# Embryogenic versus non-embryogenic callus of Criollo avocado (Persea americana): protein changes (rows 1–244 of 489)

Criollo avocado callus was started from immature zygotic embryos and kept on picloram-containing Murashige and Skoog medium in darkness. Cultures that kept their ability to form somatic embryos were compared with cultures that had lost it during subculture. Somatic embryogenesis in avocado is inefficient, and this comparison asks which proteins accompany embryogenic competence.

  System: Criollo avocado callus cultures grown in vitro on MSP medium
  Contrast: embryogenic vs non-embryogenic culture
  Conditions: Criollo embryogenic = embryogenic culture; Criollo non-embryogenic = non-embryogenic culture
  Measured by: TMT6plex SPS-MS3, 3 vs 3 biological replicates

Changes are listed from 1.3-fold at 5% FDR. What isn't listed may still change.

Of 1280 proteins compared, 250 were higher and 239 lower in “Criollo embryogenic” than in “Criollo non-embryogenic”.

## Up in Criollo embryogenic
Gene or accession,Protein,Fold change,Same direction in
DryUN49652,"CAP (Cysteine-rich secretory proteins, Antigen 5, and Pathogenesis-related 1 protein) superfamily protein",39x,3/3
UN29726_Drymifolia,RmlC-like cupins superfamily protein,21x,3/3
hassUN007379,TCP-1/cpn60 chaperonin family protein,17x,3/3
hassUN021443,voltage dependent anion channel 1,15x,3/3
UN05006_Drymifolia,serine transhydroxymethyltransferase 1,14x,3/3
AnLuUN057691,,12x,3/3
AnLuUN038755,unknown protein,12x,3/3
drymUN023723,Peroxidase superfamily protein,11x,3/3
drymUN007817,lipoamide dehydrogenase 1,11x,3/3
FuEuUN027932,Pathogenesis-related thaumatin superfamily protein,11x,3/3
SusUN010807,GTP binding Elongation factor Tu family protein,9.9x,3/3
DryUN23062,receptor-like protein kinase-related family protein,9.4x,3/3
TolUN022975,S-adenosyl-L-methionine-dependent methyltransferases superfamily protein,9.1x,3/3
FuEuUN011951,myo-inositol-1-phosphate synthase 2,7.6x,3/3
drymUN035223,,6.8x,3/3
DryUN33954,"beta-1,3-glucanase 1",6.7x,3/3
drymUN022975,Peroxidase superfamily protein,6.1x,3/3
PA10046698_Hass,Glycosyl hydrolase superfamily protein,6x,3/3
drymUN024470,Peroxidase superfamily protein,5.8x,3/3
UN006402_Accession02,UDP-glucosyl transferase 85A2,5.7x,3/3
hassUN012729,flavanone 3-hydroxylase,5.3x,3/3
AnLuUN053431,Peroxidase superfamily protein,5.3x,3/3
TolUN068057,homolog of carrot EP3-3 chitinase,5.3x,3/3
PA10004118,osmotin 34,5.2x,3/3
SusUN049930,,5.2x,3/3
PA10003761_Hass,Chalcone-flavanone isomerase family protein,4.9x,3/3
DryUN20261,Eukaryotic aspartyl protease family protein,4.8x,3/3
FuEuUN005076,PHE ammonia lyase 1,4.6x,3/3
TolUN005584,Peroxidase superfamily protein,4.5x,3/3
AnLuUN088718,Kunitz family trypsin and protease inhibitor protein,4.2x,3/3
DryUN06456,"homogentisate 1,2-dioxygenase",3.4x,3/3
DryUN01679,alpha-mannosidase 3,3.3x,3/3
DryUN12037,leucoanthocyanidin dioxygenase,3.3x,3/3
drymUN009597,aldehyde dehydrogenase 5F1,3.2x,3/3
UN003689_Accession01,allene oxide synthase,3.1x,3/3
hassUN013244,aspartate aminotransferase,3x,3/3
hassUN035389,2-oxoglutarate (2OG) and Fe(II)-dependent oxygenase superfamily protein,3x,3/3
AnLuUN041192,NAD(P)-binding Rossmann-fold superfamily protein,3x,3/3
DryUN12331,O-methyltransferase 1,3x,3/3
hassUN006884,homologue of NAP57,2.9x,3/3
PA10002196,adenosine kinase 2,2.9x,3/3
AnLuUN028051,Thiamine pyrophosphate dependent pyruvate decarboxylase family protein,2.8x,3/3
AnLuUN040913,BCL-2-associated athanogene 7,2.8x,3/3
FuEuUN007984,D-aminoacid aminotransferase-like PLP-dependent enzymes superfamily protein,2.7x,3/3
AnLuUN035495,B-S glucosidase 44,2.7x,3/3
DryUN10713,Peroxidase superfamily protein,2.7x,3/3
DryUN18895,eukaryotic translation initiation factor 2,2.6x,3/3
DryUN09346,Aldolase superfamily protein,2.6x,3/3
AnLuUN034507,methylesterase PCR A,2.6x,3/3
UN016790_Accession01,Oxidoreductase family protein,2.5x,3/3
AnLuUN028065,malate dehydrogenase,2.4x,3/3
DryUN23107,ADP-ribosylation factor C1,2.4x,3/3
UN002603_Accession02,Raffinose synthase family protein,2.4x,3/3
hassUN029102,Curculin-like (mannose-binding) lectin family protein,2.3x,3/3
FuEuUN006658,,2.3x,3/3
FuEuUN021440,DNA-damage-repair/toleration protein (DRT102),2.3x,3/3
FuEuUN005292,aldehyde dehydrogenase 2B7,2.3x,3/3
AnLuUN139617,"Serine protease inhibitor, potato inhibitor I-type family protein",2.3x,3/3
UN005206_Accession02,NADP-malic enzyme 3,2.3x,3/3
hassUN005288,NAD(P)-binding Rossmann-fold superfamily protein,2.3x,3/3
drymUN011724,G-box regulating factor 6,2.2x,3/3
AnLuUN057176,Cytochrome C1 family,2.2x,3/3
PA10028908,early nodulin-like protein 13,2.2x,3/3
DryUN01514,AMP-dependent synthetase and ligase family protein,2.2x,3/3
hassUN040691,glutathione S-transferase phi 8,2.1x,3/3
FuEuUN035399,annexin 7,2.1x,3/3
FuEuUN024688,cytochrome B5 isoform B,2.1x,3/3
hassUN036909,Chalcone-flavanone isomerase family protein,2.1x,3/3
DryUN08470,phosphoserine aminotransferase,2.1x,3/3
AnLuUN015316,phenylalanine ammonia-lyase 2,2.1x,3/3
SusUN005568,glyoxal oxidase-related protein,2.1x,3/3
SusUN203683,eukaryotic elongation factor 5A-3,2.1x,3/3
AnLuUN053043,Ribosomal protein L13 family protein,2.1x,3/3
drymUN029599,Lactoylglutathione lyase / glyoxalase I family protein,2.1x,3/3
DryUN08351,FASCICLIN-like arabinogalactan 1,2.1x,3/3
FuEuUN011787,Lactate/malate dehydrogenase family protein,2x,3/3
PA10048435,Plant stearoyl-acyl-carrier-protein desaturase family protein,2x,3/3
AnLuUN019714,ribophorin II (RPN2) family protein,1.9x,3/3
drymUN033445,adenine phosphoribosyl transferase 1,1.9x,3/3
TolUN007445,ureidoglycolate amidohydrolase,1.9x,3/3
hassUN029455,Ribosomal L28e protein family,1.9x,3/3
TolUN042450,arginine/serine-rich 45,1.9x,3/3
drymUN009045,monodehydroascorbate reductase 6,1.9x,3/3
DryUN05027,ornithine-delta-aminotransferase,1.9x,3/3
AnLuUN053760,ribosomal protein L24,1.9x,3/3
DryUN11228,basic chitinase,1.8x,3/3
DryUN00817,sucrose synthase 3,1.8x,3/3
PA10007184,Serine carboxypeptidase S28 family protein,1.8x,3/3
drymUN026004,glycolipid transfer protein 1,1.8x,3/3
FuEuUN015523,RNA-binding (RRM/RBD/RNP motifs) family protein,1.8x,3/3
drymUN000532,ketose-bisphosphate aldolase class-II family protein,1.8x,3/3
TolUN003085,Transketolase,1.8x,3/3
DryUN22839,glutathione S-transferase TAU 28,1.8x,3/3
DryUN28659,breast basic conserved 1,1.8x,3/3
AnLuUN021988,L-Aspartase-like family protein,1.8x,3/3
AnLuUN083866,Ribosomal protein L19e family protein,1.8x,3/3
PA10024310_Hass,purine biosynthesis 4,1.8x,3/3
PA10021556,"cytochrome P450, family 71, subfamily B, polypeptide 35",1.8x,3/3
FuEuUN021182,Calcium-dependent phosphotriesterase superfamily protein,1.7x,3/3
AnLuUN030499,Aldolase-type TIM barrel family protein,1.7x,3/3
DryUN06637,arginosuccinate synthase family,1.7x,3/3
AnLuUN018285,Cobalamin-independent synthase family protein,1.7x,3/3
FuEuUN025201,Ribosomal protein L2 family,1.7x,3/3
AnLuUN017281,seed imbibition 2,1.7x,3/3
drymUN035887,ribosomal protein large subunit 16A,1.7x,3/3
FuEuUN018746,Formyl transferase,1.7x,3/3
SusUN034783,Clathrin light chain protein,1.7x,3/3
hassUN020899,"26S proteasome, regulatory subunit Rpn7",1.7x,3/3
hassUN009030,PDI-like 1-4,1.7x,3/3
AnLuUN037804,Ribosomal L27e protein family,1.7x,3/3
drymUN041044,ribosomal protein L23AB,1.7x,3/3
AnLuUN041788,"GDP-D-mannose 3',5'-epimerase",1.7x,3/3
FuEuUN027530,Translation protein SH3-like family protein,1.7x,3/3
drymUN037626,Adenine nucleotide alpha hydrolases-like superfamily protein,1.7x,3/3
DryUN26814,Histone superfamily protein,1.6x,3/3
DryUN30163,Ribosomal protein S19e family protein,1.6x,3/3
DryUN48038,Ribosomal protein S25 family protein,1.6x,3/3
TolUN010227,xylose isomerase family protein,1.6x,3/3
AnLuUN033037,TCP-1/cpn60 chaperonin family protein,1.6x,3/3
AnLuUN023663,PDI-like 1-1,1.6x,3/3
AnLuUN057894,Aluminium induced protein with YGL and LRDR motifs,1.6x,3/3
P25858,"Glyceraldehyde-3-phosphate dehydrogenase GAPC1, cytosolic",1.6x,3/3

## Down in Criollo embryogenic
Gene or accession,Protein name,Fold change,Same direction in
hassUN021465,Hypoxanthine-guanine phosphoribosyltransferase,29x,3/3
TolUN030672,glutathione S-transferase TAU 19,11x,3/3
SusUN123854,importin alpha isoform 2,11x,3/3
SusUN012373,Rubredoxin-like superfamily protein,8.8x,3/3
hassUN153468,glutathione S-transferase tau 5,8.5x,3/3
PA10024027,Eukaryotic aspartyl protease family protein,7.1x,3/3
DryUN17577,glyoxylate reductase 1,7x,3/3
drymUN028589,thioredoxin H-type 1,6.5x,3/3
SusUN035978,peroxiredoxin IIF,6.3x,3/3
TolUN021329,NAD(P)-linked oxidoreductase superfamily protein,5.7x,3/3
SusUN018282,cystatin B,5.6x,3/3
AnLuUN006873,translocon at the outer envelope membrane of chloroplasts 159,5.4x,3/3
UN006015_Accession02,UDP-Glycosyltransferase superfamily protein,4.7x,3/3
drymUN031052,20S proteasome beta subunit D1,4.5x,3/3
drymUN025670,NAD(P)-binding Rossmann-fold superfamily protein,4.2x,3/3
drymUN017681,Calcium-dependent phosphotriesterase superfamily protein,4.2x,3/3
drymUN021084,GDSL-like Lipase/Acylhydrolase superfamily protein,4.2x,3/3
UN022337_Accession01,2-oxoglutarate (2OG) and Fe(II)-dependent oxygenase superfamily protein,4.2x,3/3
PA10002345_Hass,copper/zinc superoxide dismutase 1,4x,3/3
hassUN061571,alpha-1 tubulin,3.7x,3/3
AnLuUN045150,D-aminoacyl-tRNA deacylases,3.7x,3/3
drymUN028097,xyloglucan endotransglucosylase/hydrolase 4,3.6x,3/3
drymUN002237,PLAT/LH2 domain-containing lipoxygenase family protein,3.6x,3/3
drymUN027689,short-chain dehydrogenase-reductase B,3.6x,3/3
drymUN012527,OSBP(oxysterol binding protein)-related protein 3C,3.5x,3/3
FuEuUN023689,Inositol monophosphatase family protein,3.4x,3/3
AnLuUN030696,SKU5 similar 5,3.4x,3/3
TolUN015949,alkenal reductase,3.1x,3/3
drymUN019539,cinnamyl alcohol dehydrogenase 9,3.1x,3/3
SusUN005671,"stress-inducible protein, putative",2.9x,3/3
DryUN11699,NAD(P)-binding Rossmann-fold superfamily protein,2.9x,3/3
TolUN018560,EXORDIUM like 2,2.9x,3/3
TolUN003313,multifunctional protein 2,2.8x,3/3
drymUN002942,Neutral/alkaline non-lysosomal ceramidase,2.8x,3/3
UN30732_Drymifolia,rotamase CYP 3,2.7x,3/3
DryUN10589,general regulatory factor 3,2.6x,3/3
hassUN040266,RAB GTPase homolog H1E,2.6x,3/3
PA10019795,purple acid phosphatase 16,2.5x,3/3
AnLuUN021965,HCP-like superfamily protein,2.5x,3/3
PA10014086_Hass,GHMP kinase family protein,2.5x,3/3
DryUN07040,O-Glycosyl hydrolases family 17 protein,2.5x,3/3
drymUN003640,Leucine-rich repeat (LRR) family protein,2.5x,3/3
SusUN018556,ascorbate peroxidase 3,2.5x,3/3
hassUN036924,indole-3-acetate beta-D-glucosyltransferase,2.5x,3/3
AnLuUN078945,glutathione S-transferase tau 7,2.4x,3/3
DryUN17475,nicotinamidase 1,2.3x,3/3
AnLuUN025755,Pyridoxal phosphate (PLP)-dependent transferases superfamily protein,2.3x,3/3
drymUN003928,ubiquitin-associated (UBA)/TS-N domain-containing protein / octicosapeptide/Phox/Bemp1 (PB1) domain-containing protein,2.2x,3/3
AnLuUN017099,Granulin repeat cysteine protease family protein,2.2x,3/3
AnLuUN076929,GRAM domain family protein,2.2x,3/3
drymUN015846,chaperone protein dnaJ-related,2.2x,3/3
drymUN011288,APS reductase 3,2.2x,3/3
drymUN007227,Purple acid phosphatases superfamily protein,2.1x,3/3
AnLuUN072812,glutathione S-transferase TAU 8,2.1x,3/3
drymUN021247,catalytic LigB subunit of aromatic ring-opening dioxygenase family,2.1x,3/3
PA10016182_Hass,UDP-sugar pyrophosphorylase,2.1x,3/3
PA10029507_Hass,unknown protein,2.1x,3/3
PA10003450,P-loop containing nucleoside triphosphate hydrolases superfamily protein,2.1x,3/3
hassUN009836,Dynamin related protein 4C,2x,3/3
AnLuUN039666,PDI-like 1-2,2x,3/3
hassUN023265,S-adenosyl-L-methionine-dependent methyltransferases superfamily protein,2x,3/3
AnLuUN036661,RNA binding Plectin/S10 domain-containing protein,2x,3/3
DryUN02309,Tetratricopeptide repeat (TPR)-like superfamily protein,2x,3/3
hassUN013742,arginine biosynthesis protein ArgJ family,2x,3/3
FuEuUN024035,unknown protein,2x,3/3
SusUN015893,Rubber elongation factor protein (REF),2x,3/3
SusUN016397,UDP-D-glucose/UDP-D-galactose 4-epimerase 5,2x,3/3
drymUN007701,Isocitrate/isopropylmalate dehydrogenase family protein,2x,3/3
drymUN014922,O-Glycosyl hydrolases family 17 protein,2x,3/3
SusUN018948,NAD(P)-binding Rossmann-fold superfamily protein,1.9x,3/3
AnLuUN025961,polyamine oxidase 2,1.9x,3/3
FuEuUN004766,receptor-like kinase 1,1.9x,3/3
PA10004254,alpha-xylosidase 1,1.9x,3/3
drymUN007345,O-Glycosyl hydrolases family 17 protein,1.9x,3/3
DryUN23571,P-loop containing nucleoside triphosphate hydrolases superfamily protein,1.9x,3/3
hassUN016645,vacuolar protein sorting 26A,1.9x,3/3
AnLuUN047960,Chitinase family protein,1.9x,3/3
DryUN12997,tetraspanin8,1.9x,3/3
SusUN014014,unknown protein,1.9x,3/3
DryUN01010,S-locus lectin protein kinase family protein,1.9x,3/3
DryUN27351,nucleosome assembly protein 1,1.8x,3/3
DryUN01753,Endomembrane protein 70 protein family,1.8x,3/3
drymUN015906,secretory carrier 3,1.8x,3/3
drymUN008673,Apoptosis inhibitory protein 5 (API5),1.8x,3/3
DryUN23275,ADP-ribosylation factor A1F,1.8x,3/3
AnLuUN054706,60S acidic ribosomal protein family,1.8x,3/3
DryUN24039,NADH-ubiquinone oxidoreductase-related,1.8x,3/3
hassUN028475,Ribonuclease III family protein,1.8x,3/3
DryUN13498,GDSL-like Lipase/Acylhydrolase superfamily protein,1.8x,3/3
drymUN006097,Glycosyl hydrolase family protein,1.8x,3/3
TolUN008152,SKU5 similar 17,1.8x,3/3
AnLuUN010972,nudix hydrolase homolog 3,1.8x,3/3
hassUN011252,FUNCTIONS IN: molecular_function unknown,1.8x,3/3
FuEuUN005937,transmembrane nine 7,1.8x,3/3
FuEuUN018457,histone deacetylase 3,1.8x,3/3
PA10039431_Hass,HXXXD-type acyl-transferase family protein,1.8x,3/3
DryUN02532,Endomembrane protein 70 protein family,1.7x,3/3
PA10017130_Hass,Leucine-rich repeat protein kinase family protein,1.7x,3/3
UN003431_Accession01,AAA-type ATPase family protein,1.7x,3/3
hassUN010197,"alpha-1,3-mannosyl-glycoprotein beta-1,2-N-acetylglucosaminyltransferase, putative",1.7x,3/3
drymUN006522,Phosphoglucomutase/phosphomannomutase family protein,1.7x,3/3
hassUN018800,GDSL-like Lipase/Acylhydrolase superfamily protein,1.7x,3/3
UN33444_Drymifolia,Methionine sulfoxide reductase (MSS4-like) family protein,1.7x,3/3
AnLuUN011229,Zincin-like metalloproteases family protein,1.7x,3/3
SusUN018941,SPFH/Band 7/PHB domain-containing membrane-associated protein family,1.7x,3/3
drymUN019750,Co-chaperone GrpE family protein,1.6x,3/3
TolUN011281,glutamine-rich protein 23,1.6x,3/3
SusUN015467,myo-inositol monophosphatase like 2,1.6x,3/3
hassUN000056,NAD-dependent malic enzyme 2,1.6x,3/3
TolUN034670,basic transcription factor 3,1.6x,3/3
DryUN20572,"Glutathione S-transferase, C-terminal-like",1.6x,3/3
drymUN013879,Tetratricopeptide repeat (TPR)-like superfamily protein,1.6x,3/3
UN026870_Accession02,RAB GTPase homolog B1C,1.6x,3/3
PA10006005_Hass,myristoyl-CoA:protein N-myristoyltransferase,1.6x,3/3
DryUN07275,S-adenosylmethionine synthetase 1,1.6x,3/3
AnLuUN028663,aldehyde dehydrogenase 2C4,1.6x,3/3
FuEuUN012428,FASCICLIN-like arabinogalactan protein 8,1.6x,3/3
DryUN00351,phosphoenolpyruvate carboxylase 4,1.6x,3/3
UN01930_Drymifolia,heat shock protein 81-3,1.6x,3/3
drymUN010051,S-adenosyl-L-methionine-dependent methyltransferases superfamily protein,1.6x,3/3
hassUN035711,Adenine nucleotide alpha hydrolases-like superfamily protein,1.6x,3/3
DryUN24255,E3 ubiquitin ligase SCF complex subunit SKP1/ASK1 family protein,1.6x,3/3

Embryogenic callus carries more pathogenesis-related and cell-wall proteins: a CAP-domain protein, a thaumatin-like protein, osmotin 34, beta-1,3-glucanase, an EP3-type chitinase and several class III peroxidases. It also carries more of the phenylpropanoid and flavonoid enzymes phenylalanine ammonia-lyase 1, chalcone-flavanone isomerase and flavanone 3-hydroxylase. Among the proteins lower in embryogenic callus are tau-class glutathione S-transferases, thioredoxin h1, peroxiredoxin IIF and Cu/Zn superoxide dismutase. A few housekeeping proteins, such as VDAC1 and one chaperonin isoform, shift unusually strongly, so single-isoform assignments should be read with care.